## Rv0854 – Conserved protein, Mycobacterium tuberculosis

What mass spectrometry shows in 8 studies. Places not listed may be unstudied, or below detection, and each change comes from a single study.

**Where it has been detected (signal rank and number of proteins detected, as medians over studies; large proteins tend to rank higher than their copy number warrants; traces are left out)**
• cultured cells [rank 570 of 2000 (7 studies, 120 to 1100)]

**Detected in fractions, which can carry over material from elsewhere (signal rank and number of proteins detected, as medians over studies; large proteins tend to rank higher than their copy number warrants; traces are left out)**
• cultured cells, culture medium [rank 190 of 760 (2 studies, 160 to 210)]

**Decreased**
• corramycin (0.125x MIC, 5 d) vs DMSO, in Mycobacterium tuberculosis H37Ra cells grown in 7H9 medium with OADC: 1.9-fold (n=4)
• acid stress pH 4.5 vs pH 6.5, in culture filtrate of Mycobacterium tuberculosis clinical isolate S169 cultures: 3.4-fold (n=3)